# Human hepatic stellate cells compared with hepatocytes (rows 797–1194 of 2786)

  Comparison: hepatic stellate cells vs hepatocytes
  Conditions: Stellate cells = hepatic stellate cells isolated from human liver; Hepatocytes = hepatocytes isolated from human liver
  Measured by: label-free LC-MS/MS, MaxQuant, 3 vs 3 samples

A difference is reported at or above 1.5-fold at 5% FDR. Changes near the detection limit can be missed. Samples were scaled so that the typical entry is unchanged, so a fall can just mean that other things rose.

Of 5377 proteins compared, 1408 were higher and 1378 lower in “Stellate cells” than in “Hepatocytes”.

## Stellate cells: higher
Gene	Description	Fold change	Replicates agreeing
UTP15	U3 small nucleolar RNA-associated protein 15 homolog	11x	3/3
ATP6V0A2	V-type proton ATPase 116 kDa subunit a 2	11x	3/3
EXOC2	Exocyst complex component 2	11x	3/3
CDC42EP1	Cdc42 effector protein 1	10x	3/3
TSG101	Tumor susceptibility gene 101 protein	10x	3/3
TAP1	Antigen peptide transporter 1	10x	3/3
NOTCH3	Neurogenic locus notch homolog protein 3	10x	3/3
SPTLC2	Serine palmitoyltransferase 2	10x	3/3
DNAAF10	Dynein axonemal assembly factor 10	10x	3/3
ARRDC1	Arrestin domain-containing protein 1	10x	3/3
ATP2B4	Plasma membrane calcium-transporting ATPase 4	10x	3/3
BAX	Apoptosis regulator BAX	9.9x	3/3
GPD2	Glycerol-3-phosphate dehydrogenase, mitochondrial	9.9x	3/3
CRIP2	Cysteine-rich protein 2	9.9x	3/3
MINK1	Misshapen-like kinase 1	9.8x	3/3
NKRF	NF-kappa-B-repressing factor	9.8x	3/3
OPTN	Optineurin	9.8x	3/3
ATP8B1	Phospholipid-transporting ATPase IC	9.8x	3/3
LAMB2	Laminin subunit beta-2	9.8x	3/3
ADARB1	Double-stranded RNA-specific editase 1	9.8x	3/3
NEK7	Serine/threonine-protein kinase Nek7	9.8x	3/3
PRMT1	Protein arginine N-methyltransferase 1	9.7x	3/3
CLCN3	H(+)/Cl(-) exchange transporter 3	9.7x	3/3
CNPY4	Protein canopy homolog 4	9.7x	3/3
PLPP1	Phospholipid phosphatase 1	9.7x	3/3
GRN	Progranulin	9.6x	3/3
NF2	Merlin	9.6x	3/3
SH3BGRL	Adapter SH3BGRL	9.6x	3/3
CLIC1	Chloride intracellular channel protein 1	9.6x	3/3
MROH1	Maestro heat-like repeat-containing protein family member 1	9.6x	3/3
RHEB	GTP-binding protein Rheb	9.6x	3/3
PLS3	Plastin-3	9.5x	3/3
IRAK1	Interleukin-1 receptor-associated kinase 1	9.5x	3/3
ABCC1	Multidrug resistance-associated protein 1	9.5x	3/3
DHX57	Putative ATP-dependent RNA helicase DHX57	9.4x	3/3
STOML1	Stomatin-like protein 1	9.3x	2/2
HPS6	BLOC-2 complex member HPS6	9.3x	3/3
PML	Protein PML	9.3x	3/3
EXOC8	Exocyst complex component 8	9.3x	3/3
LTF	Lactotransferrin	9.3x	3/3
ATP6V1F	V-type proton ATPase subunit F	9.2x	3/3
LEMD3	Inner nuclear membrane protein Man1	9.2x	3/3
TMEM184C	Transmembrane protein 184C	9.2x	3/3
GNS	N-acetylglucosamine-6-sulfatase	9.2x	3/3
INPP5A	Inositol polyphosphate-5-phosphatase A	9.2x	3/3
GALNT1	Polypeptide N-acetylgalactosaminyltransferase 1	9.1x	3/3
NAA10	N-alpha-acetyltransferase 10	9x	3/3
PPP3CA	Protein phosphatase 3 catalytic subunit alpha	9x	3/3
VPS16	Vacuolar protein sorting-associated protein 16 homolog	9x	3/3
RAI14	Ankycorbin	9x	3/3
NAE1	NEDD8-activating enzyme E1 regulatory subunit	9x	3/3
ROCK2	Rho-associated protein kinase 2	8.9x	3/3
SUN1	SUN domain-containing protein 1	8.9x	3/3
EML3	Echinoderm microtubule-associated protein-like 3	8.9x	3/3
METAP1	Methionine aminopeptidase 1	8.9x	3/3
GOPC	Golgi-associated PDZ and coiled-coil motif-containing protein	8.9x	3/3
STRN3	Striatin-3	8.8x	3/3
NARS1	Asparagine--tRNA ligase, cytoplasmic	8.7x	3/3
CORO1C	Coronin-1C	8.7x	3/3
ZNF579	Zinc finger protein 579	8.7x	3/3
DIPK1A	Divergent protein kinase domain 1A	8.7x	3/3
PIP4K2B	Phosphatidylinositol 5-phosphate 4-kinase type-2 beta	8.6x	3/3
MAPRE3	Microtubule-associated protein RP/EB family member 3	8.6x	3/3
MBOAT7	Membrane-bound acylglycerophosphatidylinositol O-acyltransferase MBOAT7	8.6x	3/3
WDFY1	WD repeat and FYVE domain-containing protein 1	8.6x	3/3
YIF1B	Protein YIF1B	8.6x	3/3
VAT1	Synaptic vesicle membrane protein VAT-1 homolog	8.6x	3/3
RIC8A	Chaperone Ric-8A	8.5x	3/3
P2RX4	P2X purinoceptor 4	8.4x	3/3
EXOC5	Exocyst complex component 5	8.4x	3/3
TRAPPC6B	Trafficking protein particle complex subunit 6B	8.4x	3/3
NAA15	N-alpha-acetyltransferase 15, NatA auxiliary subunit	8.4x	3/3
MAPK1	Mitogen-activated protein kinase 1	8.3x	3/3
RECQL	ATP-dependent DNA helicase Q1	8.2x	3/3
TRAPPC4	Trafficking protein particle complex subunit 4	8.2x	3/3
ABCF2	ATP-binding cassette sub-family F member 2	8.2x	3/3
PFDN1	Prefoldin subunit 1	8.2x	3/3
CCDC6	Coiled-coil domain-containing protein 6	8.2x	3/3
ANTXR2	Anthrax toxin receptor 2	8.1x	3/3
JAK1	Tyrosine-protein kinase JAK1	8.1x	3/3
KCT2	Keratinocyte-associated transmembrane protein 2	8x	3/3
PUM3	Pumilio homolog 3	8x	3/3
PPP6R1	Serine/threonine-protein phosphatase 6 regulatory subunit 1	8x	3/3
PCNA	Proliferating cell nuclear antigen	7.9x	3/3
YES1	Tyrosine-protein kinase Yes	7.9x	3/3
GMPS	GMP synthase [glutamine-hydrolyzing]	7.9x	3/3
UBR1	E3 ubiquitin-protein ligase UBR1	7.9x	3/3
RRP1B	Ribosomal RNA processing protein 1 homolog B	7.9x	3/3
CEMIP2	Cell surface hyaluronidase CEMIP2	7.8x	3/3
SPAG9	C-Jun-amino-terminal kinase-interacting protein 4	7.8x	3/3
IST1	IST1 homolog	7.8x	3/3
BGN	Biglycan	7.8x	3/3
SYNE1	Nesprin-1	7.7x	3/3
IKBKB	Inhibitor of nuclear factor kappa-B kinase subunit beta	7.7x	3/3
NPTN	Neuroplastin	7.7x	3/3
S100A10	Protein S100-A10	7.6x	3/3
SVIL	Supervillin	7.6x	3/3
TOM1L2	TOM1-like protein 2	7.6x	3/3
WLS	Protein wntless homolog	7.6x	3/3

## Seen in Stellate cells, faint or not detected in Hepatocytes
Gene	Protein	Replicates detected
NDRG3	Protein NDRG3	3/3
DOCK11	Dedicator of cytokinesis protein 11	3/3
SYNC	Syncoilin	3/3
PTPN14	Tyrosine-protein phosphatase non-receptor type 14	3/3
GALNT7	N-acetylgalactosaminyltransferase 7	3/3
ADAM12	Disintegrin and metalloproteinase domain-containing protein 12	3/3
MICALL1	MICAL-like protein 1	3/3
PRKG1	cGMP-dependent protein kinase 1	3/3
COL2A1	Collagen alpha-1(II) chain	3/3
NXN	Nucleoredoxin	3/3
PIP4P2	Type 2 phosphatidylinositol 4,5-bisphosphate 4-phosphatase	3/3
ARMCX2	Armadillo repeat-containing X-linked protein 2	3/3
RTCA	RNA 3'-terminal phosphate cyclase	3/3
P4HA3	Prolyl 4-hydroxylase subunit alpha-3	3/3
SOD3	Extracellular superoxide dismutase [Cu-Zn]	3/3
TNIK	TRAF2 and NCK-interacting protein kinase	3/3
EIF2AK4	eIF-2-alpha kinase GCN2	3/3
TIMP3	Metalloproteinase inhibitor 3	3/3
F3	Tissue factor	3/3
GRAMD2B	GRAM domain-containing protein 2B	3/3
APOBEC3C	DNA dC->dU-editing enzyme APOBEC-3C	3/3
HSPA12A	Heat shock 70 kDa protein 12A	3/3
PPP4R1	Serine/threonine-protein phosphatase 4 regulatory subunit 1	3/3
PCDHGC3	Protocadherin gamma-C3	3/3
SYNJ2	Synaptojanin-2	3/3
CUL7	Cullin-7	3/3
DGKA	Diacylglycerol kinase alpha	3/3
HEATR3	HEAT repeat-containing protein 3	3/3
LXN	Latexin	3/3
LOXL4	Lysyl oxidase homolog 4	3/3
CYBRD1	Plasma membrane ascorbate-dependent reductase CYBRD1	3/3
AEBP1	Adipocyte enhancer-binding protein 1	3/3
RHBDF1	Inactive rhomboid protein 1	3/3
TMEM237	Transmembrane protein 237	3/3
CAPG	Macrophage-capping protein	3/3
PDE5A	cGMP-specific 3',5'-cyclic phosphodiesterase	3/3
MICU2	Calcium uptake protein 2, mitochondrial	3/3
PAM	Peptidyl-glycine alpha-amidating monooxygenase	3/3
CDH11	Cadherin-11	3/3
GREM1	Gremlin-1	3/3
HABP4	Intracellular hyaluronan-binding protein 4	3/3
ITGB3	Integrin beta-3	3/3
PCYOX1L	Prenylcysteine oxidase 1-like	3/3
IRAG1	Inositol 1,4,5-triphosphate receptor associated 1	3/3
TGFB1	Transforming growth factor beta-1 proprotein	3/3
SLC2A6	Solute carrier family 2, facilitated glucose transporter member 6	3/3
GPX7	Glutathione peroxidase 7	3/3
CHMP3	Charged multivesicular body protein 3	3/3
CYP2S1	Cytochrome P450 2S1	3/3
SRC	Proto-oncogene tyrosine-protein kinase Src	3/3
BICC1	Protein bicaudal C homolog 1	3/3
MAP4K5	Mitogen-activated protein kinase kinase kinase kinase 5	3/3
ARHGEF10	Rho guanine nucleotide exchange factor 10	3/3
RASA1	Ras GTPase-activating protein 1	3/3
C11orf68	UPF0696 protein C11orf68	3/3
OSBPL3	Oxysterol-binding protein-related protein 3	3/3
TBCE	Tubulin-specific chaperone E	3/3
FHOD1	FH1/FH2 domain-containing protein 1	3/3
ARAP1	Arf-GAP with Rho-GAP domain, ANK repeat and PH domain-containing protein 1	3/3
MAP1LC3A	Microtubule-associated protein 1 light chain 3 alpha	3/3
ATP9A	Probable phospholipid-transporting ATPase IIA	3/3
MMP2	72 kDa type IV collagenase	3/3
SPATS2	Spermatogenesis-associated serine-rich protein 2	3/3
TCEAL3/TCEAL5	Transcription elongation factor A protein-like 3	3/3
POSTN	Periostin	3/3
STRN4	Striatin-4	3/3
TMEM231	Transmembrane protein 231	3/3
F2R	Proteinase-activated receptor 1	3/3
SLIT3	Slit homolog 3 protein	3/3
SCD5	Stearoyl-CoA desaturase 5	3/3
SARM1	NAD(+) hydrolase SARM1	3/3
TNFRSF10B	Tumor necrosis factor receptor superfamily member 10B	3/3
LLGL1	Lethal(2) giant larvae protein homolog 1	3/3
PLXND1	Plexin-D1	3/3
RPA2	Replication protein A 32 kDa subunit	3/3
ROR1	Inactive tyrosine-protein kinase transmembrane receptor ROR1	3/3
CTBP2	C-terminal-binding protein 2	3/3
GATD1	Glutamine amidotransferase-like class 1 domain-containing protein 1	3/3
CELF2	CUGBP Elav-like family member 2	3/3
SEMA3C	Semaphorin-3C	3/3
RBMS1	RNA-binding motif, single-stranded-interacting protein 1	3/3
CBFB	Core-binding factor subunit beta	3/3
CTSK	Cathepsin K	3/3
TUSC3	Dolichyl-diphosphooligosaccharide--protein glycosyltransferase subunit TUSC3	3/3
FKBP14	Peptidyl-prolyl cis-trans isomerase FKBP14	3/3
C1QTNF5	Complement C1q tumor necrosis factor-related protein 5	3/3
STARD13	StAR-related lipid transfer protein 13	3/3
GDF15	Growth/differentiation factor 15	3/3
ANK2	Ankyrin-2	3/3
ANKH	Mineralization regulator ANKH	3/3
SYDE1	Rho GTPase-activating protein SYDE1	3/3
COMMD4	COMM domain-containing protein 4	3/3
HDGFL3	Hepatoma-derived growth factor-related protein 3	3/3
SRGAP2	SLIT-ROBO Rho GTPase-activating protein 2	3/3
SSH1	Protein phosphatase Slingshot homolog 1	3/3
RASA3	Ras GTPase-activating protein 3	3/3
TBC1D10B	TBC1 domain family member 10B	3/3
PDPK1/PDPK2P	3-phosphoinositide-dependent protein kinase 1	3/3
SLMAP	Sarcolemmal membrane-associated protein	3/3
TGFBR2	TGF-beta receptor type-2	3/3

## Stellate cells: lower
Symbol	Protein name	Fold change	Replicates agreeing
ECH1	Delta(3,5)-Delta(2,4)-dienoyl-CoA isomerase, mitochondrial	33x	3/3
GCSH	Glycine cleavage system H protein, mitochondrial	33x	2/2
BCKDHA	2-oxoisovalerate dehydrogenase subunit alpha, mitochondrial	32x	3/3
SLC25A13	Electrogenic aspartate/glutamate antiporter SLC25A13, mitochondrial	32x	3/3
ECI1	Enoyl-CoA delta isomerase 1, mitochondrial	32x	3/3
SNTB1	Beta-1-syntrophin	32x	2/2
SELENOO	Protein adenylyltransferase SelO, mitochondrial	32x	3/3
GALM	Galactose mutarotase	31x	2/2
PTGR1	Prostaglandin reductase 1	31x	3/3
TST	Thiosulfate sulfurtransferase	31x	3/3
SUOX	Sulfite oxidase, mitochondrial	31x	3/3
SORBS2	Sorbin and SH3 domain-containing protein 2	31x	3/3
EPHX1	Epoxide hydrolase 1	30x	3/3
ECHS1	Enoyl-CoA hydratase, mitochondrial	30x	3/3
ACAT1	Acetyl-CoA acetyltransferase, mitochondrial	30x	3/3
MOCOS	Molybdenum cofactor sulfurase	30x	3/3
CFH	Complement factor H	30x	3/3
KMT2D	Histone-lysine N-methyltransferase 2D	29x	2/2
ALAD	Delta-aminolevulinic acid dehydratase	29x	3/3
GLUL	Glutamine synthetase	29x	3/3
MSRA	Mitochondrial peptide methionine sulfoxide reductase	28x	2/2
COQ8A	Atypical kinase COQ8A, mitochondrial	28x	2/2
CRYZ	Quinone oxidoreductase	28x	3/3
POR	NADPH--cytochrome P450 reductase	28x	3/3
HAGH	Hydroxyacylglutathione hydrolase, mitochondrial	28x	3/3
GLUD1	Glutamate dehydrogenase 1, mitochondrial	28x	3/3
PEBP1	Phosphatidylethanolamine-binding protein 1	28x	3/3
GOT1	Aspartate aminotransferase, cytoplasmic	27x	3/3
PHYH	Phytanoyl-CoA dioxygenase, peroxisomal	27x	2/2
TMEM53	Transmembrane protein 53	27x	3/3
SLC25A20	Mitochondrial carnitine/acylcarnitine carrier protein	27x	3/3
ALDH1A1	Aldehyde dehydrogenase 1A1	27x	3/3
HMGCL	Hydroxymethylglutaryl-CoA lyase, mitochondrial	26x	3/3
HSD17B7	3-keto-steroid reductase/17-beta-hydroxysteroid dehydrogenase 7	26x	3/3
SCLY	Selenocysteine lyase	26x	3/3
LHPP	Phospholysine phosphohistidine inorganic pyrophosphate phosphatase	25x	2/2
ISOC1	Isochorismatase domain-containing protein 1	25x	3/3
ABHD2	Monoacylglycerol lipase ABHD2	25x	2/2
FAM185A	Protein FAM185A	24x	3/3
COQ9	Ubiquinone biosynthesis protein COQ9, mitochondrial	24x	3/3
PNKD	Probable thioesterase PNKD	24x	3/3
MCCC2	Methylcrotonoyl-CoA carboxylase beta chain, mitochondrial	24x	3/3
PHKG2	Phosphorylase b kinase gamma catalytic chain, liver/testis isoform	23x	3/3
DHRS13	Dehydrogenase/reductase SDR family member 13	23x	2/2
ACAA1	3-ketoacyl-CoA thiolase, peroxisomal	23x	3/3
CPT2	Carnitine O-palmitoyltransferase 2, mitochondrial	23x	3/3
SLC22A3	Solute carrier family 22 member 3	23x	2/2
ALAS1	5-aminolevulinate synthase, non-specific, mitochondrial	23x	2/2
ACBD5	Acyl-CoA-binding domain-containing protein 5	23x	3/3
DECR2	Peroxisomal 2,4-dienoyl-CoA reductase [(3E)-enoyl-CoA-producing]	23x	3/3
TMEM97	Sigma intracellular receptor 2	23x	3/3
TOE1	Target of EGR1 protein 1	22x	3/3
AFDN	Afadin	22x	3/3
SDHD	Succinate dehydrogenase [ubiquinone] cytochrome b small subunit, mitochondrial	22x	3/3
SELENOI	Ethanolaminephosphotransferase 1	22x	2/2
HADH	Hydroxyacyl-coenzyme A dehydrogenase, mitochondrial	22x	3/3
RBM47	RNA-binding protein 47	22x	2/2
ISOC2	Isochorismatase domain-containing protein 2	22x	3/3
C2	Complement C2	22x	2/2
ACOT2	Acyl-coenzyme A thioesterase 2, mitochondrial	22x	3/3
H6PD	GDH/6PGL endoplasmic bifunctional protein	22x	3/3
BPHL	Serine hydrolase BPHL	22x	2/2
PYGL	Glycogen phosphorylase, liver form	21x	3/3
MGST2	Microsomal glutathione S-transferase 2	21x	3/3
CRAT	Carnitine O-acetyltransferase	21x	3/3
ECI2	Enoyl-CoA delta isomerase 2	21x	3/3
RASA4/RASA4B	Ras GTPase-activating protein 4	21x	2/2
ACOT13	Acyl-coenzyme A thioesterase 13	21x	3/3
LONP2	Lon protease homolog 2, peroxisomal	21x	3/3
GCAT	2-amino-3-ketobutyrate coenzyme A ligase, mitochondrial	20x	3/3
TMEM135	Transmembrane protein 135	20x	3/3
ABHD14B	Putative protein-lysine deacylase ABHD14B	20x	3/3
MPC2	Mitochondrial pyruvate carrier 2	20x	3/3
CMTM8	CKLF-like MARVEL transmembrane domain-containing protein 8	20x	2/2
HINT2	Adenosine 5'-monophosphoramidase HINT2	20x	2/2
NQO2	Ribosyldihydronicotinamide dehydrogenase [quinone]	20x	3/3
PAFAH2	Platelet-activating factor acetylhydrolase 2, cytoplasmic	19x	3/3
CBS	Cystathionine beta-synthase	19x	3/3
NIPSNAP1	Protein NipSnap homolog 1	19x	3/3
SIRT3	NAD-dependent protein deacetylase sirtuin-3, mitochondrial	19x	3/3
IVD	Isovaleryl-CoA dehydrogenase, mitochondrial	19x	3/3
TPRN	Taperin	19x	2/2
HIP1R	Huntingtin-interacting protein 1-related protein	19x	2/2
OXSM	3-oxoacyl-[acyl-carrier-protein] synthase, mitochondrial	19x	2/2
FAHD2A/FAHD2B	Oxaloacetate tautomerase FAHD2A, mitochondrial	19x	3/3
SHTN1	Shootin-1	19x	3/3
ACOX1	Peroxisomal acyl-coenzyme A oxidase 1	19x	3/3
SDHC	Succinate dehydrogenase cytochrome b560 subunit, mitochondrial	18x	3/3
SLC25A16	Solute carrier family 25 member 16	18x	3/3
PHKB	Phosphorylase b kinase regulatory subunit beta	18x	3/3
TMEM205	Transmembrane protein 205	18x	3/3
PARP9	Protein mono-ADP-ribosyltransferase PARP9	18x	3/3
RMDN2	Regulator of microtubule dynamics protein 2	18x	3/3
MT-CYB	Cytochrome b	18x	3/3
CLU	Clusterin	18x	3/3
NHERF1	Na(+)/H(+) exchange regulatory cofactor NHE-RF1	17x	3/3
SDHB	Succinate dehydrogenase [ubiquinone] iron-sulfur subunit, mitochondrial	17x	3/3
MMAB	Corrinoid adenosyltransferase MMAB	17x	3/3
IDH2	Isocitrate dehydrogenase [NADP], mitochondrial	17x	3/3

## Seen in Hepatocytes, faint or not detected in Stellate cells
Gene name	Protein	Replicates detected
BBOX1	Gamma-butyrobetaine dioxygenase	3/3
SORL1	Sortilin-related receptor	3/3
HEPACAM	Hepatic and glial cell adhesion molecule	3/3
LIME1	Lck interacting transmembrane adaptor 1	3/3
FRK	Tyrosine-protein kinase FRK	3/3
GLUD2	Glutamate dehydrogenase 2, mitochondrial	3/3
SLC6A12	Sodium- and chloride-dependent betaine transporter	3/3
MLXIPL	Carbohydrate-responsive element-binding protein	3/3
APOB		3/3
SUGCT	Succinyl-CoA:glutarate CoA-transferase	3/3
SRCIN1	SRC kinase signaling inhibitor 1	3/3
SLC47A1	Multidrug and toxin extrusion protein 1	3/3
ELOVL2	Very long chain fatty acid elongase 2	3/3
ACY3	N-acyl-aromatic-L-amino acid amidohydrolase (carboxylate-forming)	3/3
C4BPB	C4b-binding protein beta chain	3/3
SERPINA11	Serpin A11	3/3
MASP2	Mannan-binding lectin serine protease 2	3/3
PDZD11	PDZ domain-containing protein 11	3/3
FUOM	Fucose mutarotase	3/3
ELANE	Neutrophil elastase	3/3
DIO1	Type I iodothyronine deiodinase	3/3
PLIN5	Perilipin-5	3/3
NFIA	Nuclear factor 1 A-type	3/3
SEC14L4	SEC14-like protein 4	3/3
ADCK5	Uncharacterized aarF domain-containing protein kinase 5	3/3
GCK	Hexokinase-4	3/3
ITIH3	Inter-alpha-trypsin inhibitor heavy chain H3	3/3
USP6NL	USP6 N-terminal-like protein	3/3
F11	Coagulation factor XI	3/3
MLIP	Muscular LMNA-interacting protein	3/3
EPX	Eosinophil peroxidase	3/3
TNFAIP8L1	Tumor necrosis factor alpha-induced protein 8-like protein 1	3/3
ACMSD	2-amino-3-carboxymuconate-6-semialdehyde decarboxylase	3/3
CA14	Carbonic anhydrase 14	3/3
FHIT	Bis(5'-adenosyl)-triphosphatase	3/3
PDE3B	cGMP-inhibited 3',5'-cyclic phosphodiesterase 3B	3/3
UQCR11	Cytochrome b-c1 complex subunit 10	3/3
IGLC2/IGLC3/IGLL5/…	Immunoglobulin lambda constant 2	3/3
SLC30A10	Calcium/manganese antiporter SLC30A10	3/3
TOM1L1	TOM1-like protein 1	3/3
AZU1	Azurocidin	3/3
PROC	Vitamin K-dependent protein C	3/3
C1orf226	Uncharacterized protein C1orf226	3/3
APOA5	Apolipoprotein A-V	3/3
HPR	Haptoglobin-related protein	3/3
FAM20C	Extracellular serine/threonine protein kinase FAM20C	3/3
PNPLA7	Patatin-like phospholipase domain-containing protein 7	3/3
GIPC2	PDZ domain-containing protein GIPC2	3/3
AFM	Afamin	3/3
SERPINA4	Kallistatin	3/3
RNASE2	Non-secretory ribonuclease	3/3
PLS1	Plastin-1	3/3
CPB2	Carboxypeptidase B2	3/3
ABCG5	ATP-binding cassette sub-family G member 5	3/3
RTP3	Receptor-transporting protein 3	3/3
MTUS1	Microtubule-associated tumor suppressor 1	3/3
NOS1AP	Carboxyl-terminal PDZ ligand of neuronal nitric oxide synthase protein	3/3
SLC6A1	Sodium- and chloride-dependent GABA transporter 1	3/3
CRYM	Ketimine reductase mu-crystallin	3/3
VSNL1	Visinin-like protein 1	3/3
MAGIX	PDZ domain-containing protein MAGIX	3/3
A0A087WT57	Uncharacterized protein	3/3
CACFD1	Calcium channel flower homolog	3/3
UGT3A1	UDP-glucuronosyltransferase 3A1	3/3
ENTPD8	Ectonucleoside triphosphate diphosphohydrolase 8	3/3
SLC23A1	Solute carrier family 23 member 1	3/3
GNAO1	Guanine nucleotide-binding protein G(o) subunit alpha	3/3
STARD5	StAR-related lipid transfer protein 5	3/3
RILP	Rab-interacting lysosomal protein	3/3
FAM20A	Pseudokinase FAM20A	3/3
BCL2L11	Bcl-2-like protein 11	3/3
ANG	Angiogenin	3/3
NUDT7	Peroxisomal coenzyme A diphosphatase NUDT7	3/3
PATJ	InaD-like protein	3/3
TM6SF2	Transmembrane 6 superfamily member 2	3/3
GCH1	GTP cyclohydrolase 1	3/3
MTSS1	Protein MTSS 1	3/3
SERPINA5	Plasma serine protease inhibitor	3/3
SERPINA6	Corticosteroid-binding globulin	3/3
GJB2	Gap junction beta-2 protein	3/3
FOXA1/FOXA3	Hepatocyte nuclear factor 3-alpha	3/3
DGAT2	Diacylglycerol O-acyltransferase 2	3/3
ABCG8	ATP-binding cassette sub-family G member 8	3/3
PRTN3	Myeloblastin	3/3
GPLD1	Phosphatidylinositol-glycan-specific phospholipase D	3/3
AR	Androgen receptor	3/3
ENOSF1	Mitochondrial enolase superfamily member 1	3/3
PHLDB3	Pleckstrin homology-like domain family B member 3	3/3
CNTLN	Centlein	3/3
SRD5A2	3-oxo-5-alpha-steroid 4-dehydrogenase 2	3/3
PLEKHG3	Pleckstrin homology domain-containing family G member 3	3/3
PIN4	Peptidyl-prolyl cis-trans isomerase NIMA-interacting 4	3/3
NHLRC1	E3 ubiquitin-protein ligase NHLRC1	3/3
PROX1	Prospero homeobox protein 1	3/3
SOWAHB	Ankyrin repeat domain-containing protein SOWAHB	3/3
UNC93A	Protein unc-93 homolog A	3/3
CHN2	Beta-chimaerin	3/3
SEMA4G	Semaphorin-4G	3/3
F5	Coagulation factor V	3/3
SLC16A7	Monocarboxylate transporter 2	3/3